Zbp1 Z-DNA-binding protein 1, Mus musculus

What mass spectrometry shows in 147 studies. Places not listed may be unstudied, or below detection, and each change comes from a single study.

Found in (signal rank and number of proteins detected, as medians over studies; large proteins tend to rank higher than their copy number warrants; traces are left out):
* splenic CD4+ T cells  no. 270 of 1700 (1 study)
* cecal submucosal edema  no. 400 of 2100 (1 study)
* spleen T cells  no. 920 of 3300 (1 study)
* kidney abscess (Mus musculus with Staphylococcus aureus)  no. 800 of 2100 (1 study)
* lung tumor  no. 1300 of 5500 (1 study)
* cultured microglia  no. 1500 of 7000 (1 study)
* CD4+ T cells  no. 1500 of 6600 (8 studies, middle half 1100 to 1800)
* Paneth cells (Mus musculus with Salmonella enterica)  no. 1300 of 4600 (1 study)
* CD8+ T cells  no. 1500 of 6600 (13 studies, middle half 1300 to 2200)
* γδT17 cells  no. 1500 of 6100 (1 study)
* Paneth cells  no. 1300 of 4600 (1 study)
* activated splenocytes  no. 1400 of 5000 (1 study)
* skin fibroblasts  no. 1500 of 5400 (1 study)
* spinal cord macrophages  no. 1900 of 8400 (1 study)
* colon  no. 1800 of 7500 (5 studies, 1000 to 2700)
* abscess interface (Mus musculus with Staphylococcus aureus)  no. 990 of 2200 (1 study)
* pericytes  no. 1500 of 5000 (1 study)
* naive CD4+ T cells  no. 1300 of 3800 (3 studies, 1300 to 1900)
* Th17 cells  no. 1700 of 6000 (1 study)
* naive CD8+ T cells  no. 1500 of 4700 (2 studies, 1300 to 1800)
* bone marrow-derived macrophages  no. 1800 of 6200 (8 studies, middle half 1300 to 2000)
* colon epithelial cells  no. 2200 of 7300 (2 studies, 1800 to 2600)
* peritoneal exudate cells  no. 1800 of 4700 (1 study)
* activated CD4+ T cells  no. 1700 of 4400 (1 study)
* lymph node T cells  no. 2300 of 7000 (1 study)
* thymus  no. 2500 of 7800 (3 studies, 2400 to 4300)
* T cells  no. 2000 of 5100 (4 studies, 740 to 4800)
* natural killer cells  no. 2000 of 4600 (1 study)
* peritoneal macrophages  no. 2400 of 6800 (1 study)
* intestinal crypts  no. 1900 of 4100 (1 study)
* B cells  no. 2300 of 6000 (3 studies, 1600 to 2400)
* primary hepatocytes  no. 2100 of 4900 (2 studies, 1300 to 2900)
* intestine  no. 2700 of 7800 (2 studies, 2400 to 3000)
* spleen  no. 2500 of 6600 (9 studies, middle half 2400 to 3200)
* bone marrow monocytes  no. 2100 of 4100 (1 study)
* small intestine  no. 2600 of 6000 (2 studies, 1800 to 3400)
* peritoneal mast cells  no. 2400 of 4700 (1 study)
* large intestine  no. 3000 of 7300 (1 study)
* hepatocytes  no. 2600 of 5300 (2 studies, 1400 to 3800)
* cytotoxic T cells  no. 2900 of 6600 (5 studies, 1900 to 3600)
* subcutaneous white adipose tissue  no. 3100 of 6100 (3 studies, 2500 to 3800)
* liver sinusoidal endothelial cells  no. 3300 of 6500 (1 study)
* blood myeloid cells  no. 3200 of 6000 (1 study)
* liver  no. 3200 of 6000 (24 studies, middle half 2700 to 4100)
* spleen B cells  no. 3300 of 5900 (2 studies, 2900 to 3600)
* preosteoclasts  no. 3300 of 5600 (1 study)
* splenic red pulp macrophages  no. 3600 of 6400 (1 study)
* colon (Mus musculus with Citrobacter rodentium)  no. 3100 of 4700 (1 study)
* marginal zone B cells  no. 3200 of 4900 (1 study)
* splenic marginal zone B cells  no. 3200 of 4900 (1 study)
* colon epithelium (Mus musculus with Citrobacter rodentium)  no. 3700 of 6300 (1 study)
* activated B cells  no. 4200 of 7800 (2 studies)
* intestinal epithelial cells  no. 4200 of 7300 (1 study)
* bone marrow inflammatory monocytes  no. 4000 of 6700 (1 study)
* stomach  no. 4300 of 7700 (1 study)
* Th2 cells  no. 4300 of 7200 (2 studies, 3800 to 4700)
* lung  no. 4100 of 6600 (4 studies, 1800 to 5500)
* microglia  no. 4000 of 6300 (1 study)
* gonadal adipose tissue  no. 4300 of 6400 (1 study)
* cortex  no. 4500 of 6700 (1 study)

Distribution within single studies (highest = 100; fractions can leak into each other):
* small intestine 100, liver 60, large intestine 58, subcutaneous white adipose tissue 52, down to bone marrow 27

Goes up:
* primary B cells from mouse lymph nodes, activated in culture; LPS + IL-4 stimulation vs naive: 4.8-fold (n=3)
* CD19+ B cells sorted from lymph nodes of adult C57BL/6 mice; LPS and IL-4 (24 h) vs naive: 4.3-fold (n=3)
* B cells purified from lymph nodes of adult C57BL/6 mice; anti-CD40 + IL-4 (40 h) vs naive: 1.8-fold (n=3)
* B cells purified from lymph nodes of adult C57BL/6 mice; anti-IgM (40 h) vs naive: 1.7-fold (n=3)
* B cells purified from lymph nodes of adult C57BL/6 mice; anti-IgM + anti-CD40 (40 h) vs naive: 2.8-fold (n=3)
* B cells purified from lymph nodes of adult C57BL/6 mice; anti-IgM + anti-CD40 + IL-4 (40 h) vs naive: 1.7-fold (n=3)
* cytoplasmic fraction of bone marrow cells from INR leukemic mice co-cultured with bone marrow endothelial cells; Compound 27 Elovl1 inhibitor (5 days) vs vehicle: 2.7-fold (n=3)
* bone marrow-derived macrophages from mice; LPS (24 h) vs untreated, wild type: 3.2-fold (n=3)
* bone marrow-derived macrophages differentiated in vitro with M-CSF from C57BL/6J mice; LPS (10 ng/ml, 24 h) vs untreated: 2.7-fold (n=4)
* bone marrow-derived macrophages from C57BL/6 mice differentiated in culture with M-CSF; LPS and IFN-gamma (M1-like) vs IL-4 (M2-like) polarisation: 3.4-fold (n=3)
* bone marrow-derived macrophages from C57BL/6 mice differentiated in culture with M-CSF; PGN4.9 nanoadjuvant vs no nanoadjuvant, in IL-4-polarised macrophages: 2.4-fold (n=3)
* naive CD4 T cells sorted from lymph nodes of mice; Cct8 knockout vs wild type, resting: 2.5-fold (n=3)
* primary CD4+ T cells from mice transduced with a Foxk1 vector vs primary CD4+ T cells from mice transduced with an empty vector; FOXK1 overexpression vs empty vector, non-stimulated: 1.6-fold (n=4)
* primary CD4+ T cells from mice transduced with a Foxk1 vector vs primary CD4+ T cells from mice transduced with an empty vector; FOXK1 overexpression vs empty vector, both activated with CD3/CD28 for 24 h: 1.8-fold (n=4)
* primary CD4+ T cells from mice transduced with a Foxk1 vector vs primary CD4+ T cells from mice transduced with an empty vector; FOXK1 overexpression vs empty vector, both activated with CD3/CD28 for 48 h: 3.1-fold (n=4)
* FFPE colon tissue of mice; DSS colitis vs untreated: quantified only in DSS (n=3)
* EpCAM+ colonic epithelial cells sorted from distal colon of C57BL/6 mice; wild-type C. rodentium-attached cells (6 dpi) vs uninfected: 2.5-fold (n=3)
* EpCAM+ colonic epithelial cells sorted from distal colon of C57BL/6 mice; CRM12 C. rodentium-attached cells (6 dpi) vs uninfected: 1.5-fold (n=3)
* distal colon of mice; treated vs untreated: 7.7-fold (n=8)
* immortalized bone-marrow-derived macrophages from mice; Pam3CSK4 priming then transfected Kdo2-lipid A vs untreated: quantified only in Primed + Kdo2 (n=3)
* intestinal epithelial cells isolated from the colon of mice; wild-type Citrobacter rodentium infection vs uninfected: 3.6-fold (n=2)
* intestinal epithelial cells isolated from the colon of mice; infection with Citrobacter rodentium lacking Map and EspF vs uninfected: 2.7-fold (n=2)
* kidney of mice with hepatocyte-specific Uox deletion and control mice; liver-specific Uox knockout vs control: 1.7-fold (n=6)
* leukemia stem cell-enriched GFP+Kit+ bone marrow cells from mice transplanted with LSK cells transduced with an oncogene; AML1-ETO-driven vs MLL-AF9-driven leukemia: quantified only in AML1-ETO (n=4)
* livers of 5-week-old HyD-LIR flox/flox mice; hepatocyte-specific HyD-LIR-Venus expression (Alb-Cre) vs HyD-LIR flox/flox control without Cre: 5.4-fold
* liver of mice; CDAHFD vs regular chow: 2.6-fold (n=6)
* liver of male C57BL/6 mice; CCl4 vs olive oil control: 1.8-fold (n=3)
* liver of mice; HPRT1 DsiRNA lipid nanoparticles vs no lipid nanoparticles, LDLR knockout: quantified only in LDLR-/- HPRT1 LNP (n=3)
* livers of adult female mice after 24 h fasting; hepatocyte Tsc1 knockout with RagA GTP vs wild type: 1.9-fold (n=4)
* liver of adult mice fed a high-fat, high-fructose, high-cholesterol (HFFC) diet; arachidonic acid-rich ARASCO oil diet vs standard HFFC diet, in Faah S268D knock-in mice: 2.6-fold (n=7)
* cytoplasmic fraction of livers from 3-month-old C57BL/6 mice; hepatocyte-specific Atg7 knockout vs control: 13-fold
* cytoplasmic fraction of livers from 3-month-old C57BL/6 mice; hepatocyte Atg7 knockout with p62 T352A vs control: 6.1-fold
* liver of adult male CD2F1 mice; C26 tumour-bearing cachexia vs PBS control, both vehicle-treated: quantified only in cachexia vehicle (n=4)
* liver of mice; high-fat diet vs normal chow diet: 1.7-fold (n=8)
* lung tissue of mice; bleomycin-induced fibrosis at day 28 vs healthy day 0: 1.5-fold (n=4)
* lung of adult C57BL/6J mice; bleomycin (21 days) vs PBS, in wild type: 1.4-fold (n=3)
* macrophages differentiated in culture from mouse Hoxb8 progenitors with M-CSF; LPS (100 ng/ml, 24 h) vs untrained: 18-fold (n=4)
* macrophages differentiated in culture from mouse Hoxb8 progenitors with M-CSF; poly(I:C) (10 µg/ml, 24 h) vs untrained: 21-fold (n=4)
* FACS-sorted microglia from brains of adult C57BL/6 mice; human P301L tau AAV vs control AAV, without prior alcohol: 5.3-fold (n=15)
* pancreas of mice; cerulein-induced acute pancreatitis vs sham: 1.9-fold (n=6)
* proximal colon of mice; treated vs untreated: 6.2-fold (n=8)
* mouse RAW264.7 macrophage cell line; IFN-γ and LPS (24 h) vs untreated: 12-fold (n=3, technical repeats)
* phagosomes isolated from RAW264.7 mouse macrophages; IFN-γ activation vs resting: quantified only in IFN-γ (n=3)
* RAW264.7-Dox-Cas9 mouse macrophage cells with Cas9 induced by doxycycline; LPS vs untreated, in ROSA control knockout cells: 8.7-fold (n=3)
* right ventricle of mice; Pkp2 conditional knockout vs control: 1.3-fold (n=5)
* spleen of C57BL/6J mice; 4 weeks vs 1 week of age: 8-fold (n=10)
* in vitro differentiated Th17 T cells from mouse; Stat3 S727 mutant vs wild type: 2.2-fold (n=4)
* in vitro-expanded IL-17-producing γδ T cells from mouse lymph nodes; IL-1β and IL-23 (psoriatic) vs IL-7 alone (homeostatic): 2.3-fold (n=12)

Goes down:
* primary B cells from mouse lymph nodes; activated vs naive: 2.4-fold (n=3)
* splenic CD23+ B cells from mice, purified and stimulated in vitro; TLR9 ligand added vs none, in wild-type B cells stimulated with anti-IgM and anti-CD40: 1.6-fold (n=4)
* splenic CD23+ B cells from mice, purified and stimulated in vitro; TLR9 ligand added vs none, in Rock1 knockout B cells stimulated with anti-IgM and anti-CD40: 1.5-fold (n=4)
* primary CD4+ T cells from mice transduced with an empty vector; CD3/CD28 activation for 24 h vs non-stimulated, empty vector: 2.3-fold (n=4)
* primary CD4+ T cells from mice transduced with an empty vector; CD3/CD28 activation for 48 h vs non-stimulated, empty vector: 4.2-fold (n=4)
* CD8+ T cells from wild-type mice; CD3/CD28 stimulation for 48 h vs not stimulated, Foxk1 knockout: 3.9-fold (n=4)
* EpCAM+ colonic epithelial cells sorted from distal colon of C57BL/6 mice; C. rodentium-attached vs non-attached cells, CRM12 infection at 6 dpi: 1.3-fold (n=3)
* medium conditioned for 24 h by gonadal white adipose tissue adipocytes from high-fat-diet-fed mice; medium from Atg7 knockout adipocytes vs medium from wild type adipocytes, both on high-fat diet: 2.2-fold (n=4)
* liver of male C57BL/6 mice; NPLC0393 vs no NPLC0393, both with CCl4: 1.5-fold (n=3)
* liver of mice; treadmill exercise training vs sedentary, both on a high-fat diet: 1.6-fold (n=8)
* naive CD4+ T cells purified from spleens of mice; 24 h activation with anti-CD3/CD28 vs resting, young mice: 3.5-fold (n=3)
* RAW264.7-Dox-Cas9 mouse macrophage cells with Cas9 induced by doxycycline; Psmb7 knockout vs ROSA control knockout, both stimulated with LPS: 1.6-fold (n=3)
* flow-sorted splenic CD4+ T cells from Plasmodium chabaudi-infected mice at day 6 of infection; activated (CD11a-positive) vs control (CD11a-negative) CD4+ T cells, in wild-type mice: 2.5-fold (n=3)
* flow-sorted splenic CD4+ T cells from Plasmodium chabaudi-infected mice at day 6 of infection; activated (CD11a-positive) vs control (CD11a-negative) CD4+ T cells, in P2rx7 knockout mice: 2.2-fold (n=3)
* subcutaneous white adipose tissue of male C57BL/6J mice; cold (5 °C) vs thermoneutral (30 °C), 3 weeks: 1.7-fold (n=5)

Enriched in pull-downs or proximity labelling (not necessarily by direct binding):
* co-immunoprecipitations from mouse N2A cells expressing HA-tagged human SFPQ variants or empty vector; wild-type SFPQ pull-down vs empty vector: 4.2-fold (n=4)
* co-immunoprecipitations from mouse N2A cells expressing HA-tagged human SFPQ variants or empty vector; altSFPQ pull-down vs empty vector: 4.2-fold (n=4)
* co-immunoprecipitations from mouse N2A cells expressing HA-tagged human SFPQ variants or empty vector; NLS-truncated SFPQ pull-down vs empty vector: 5.2-fold (n=4)
* co-immunoprecipitations from mouse N2A cells expressing HA-tagged human SFPQ variants or empty vector; wild-type SFPQ pull-down vs empty vector, both under oxidative stress: 3.6-fold (n=4)
* co-immunoprecipitations from mouse N2A cells expressing HA-tagged human SFPQ variants or empty vector; NLS-truncated SFPQ pull-down vs empty vector, both under oxidative stress: 3.6-fold (n=4)

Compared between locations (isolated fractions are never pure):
* Mus musculus bone marrow monocytes; CD11b-high vs CD11b-low precursors, both from control mice: quantified only in iOCP control (n=4)
* Salmonella-infected cecal mucosa of adult C57BL/6 mice, laser-capture microdissected, day 3 after infection; FnBPA5-positive vs FnBPA5-negative regions: 2.1-fold higher (n=4)
* Mus musculus; abscess vs cortex, 4 days post infection: 3.7-fold higher (n=3)
* Mus musculus; pDC vs cDC2: 2.6-fold lower (n=4)
* Mus musculus; thymus vs spleen: 1.8-fold lower (n=3)

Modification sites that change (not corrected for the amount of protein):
* S384 phosphorylation (Q9QY24): liver of mice; long-acting glucagon analogue vs vehicle, chow diet: 1.8-fold lower (n=4)
* S384 phosphorylation (Q9QY24): mouse NMuMG mammary epithelial cells stably expressing the indicated construct; full-length Fgfr2 overexpression vs GFP: quantified only in Fgfr2-FL (n=4)
* S384 phosphorylation (Q9QY24): mouse NMuMG mammary epithelial cells stably expressing the indicated construct; Fgfr2 lacking exon 18 overexpression vs GFP: quantified only in Fgfr2-dE18 (n=4)
* S384 phosphorylation (Q9QY24): mouse NMuMG mammary epithelial cells stably expressing the indicated construct; Fgfr2 lacking exon 18 fused to Bicc1 vs full-length Fgfr2 fused to Bicc1: 2.1-fold higher (n=3)